Glucosyl- and galactosylceramides in wild-type human iPSC-derived microglia

Human iPSC-derived microglia-like cells with a wild-type GBA1 gene were lysed and profiled with a targeted HILIC LC-MS/MS method that separates glucose- from galactose-linked sphingolipids. GBA1 encodes glucocerebrosidase (GCase), the lysosomal enzyme that breaks down glucosylceramide and glucosylsphingosine. Loss of GCase causes Gaucher disease and is a major genetic risk factor for Parkinson's disease. These wild-type cells serve as the reference for GBA1 knockout and variant lines.

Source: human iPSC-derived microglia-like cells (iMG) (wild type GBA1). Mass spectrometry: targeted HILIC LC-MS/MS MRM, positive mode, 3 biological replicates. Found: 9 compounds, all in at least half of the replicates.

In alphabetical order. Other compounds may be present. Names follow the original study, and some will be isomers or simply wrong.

GalCer 18:1;O2/18:0; GlcCer 18:1;O2/18:0; GlcCer 18:1;O2/20:0; GlcCer 18:1;O2/22:0; GlcCer 18:1;O2/22:1; GlcCer 18:1;O2/24:0; GlcCer 18:1;O2/24:1; Glucosylsphingosine; HexCer 18:1;O2/16:0.

Most detected species are glucosylceramides with a d18:1 sphingoid base and saturated or monounsaturated acyl chains of 18 to 24 carbons, together with glucosylsphingosine; these are the direct substrates of GCase. One galactosylceramide was also detected, and one hexosylceramide could not be assigned to glucose or galactose.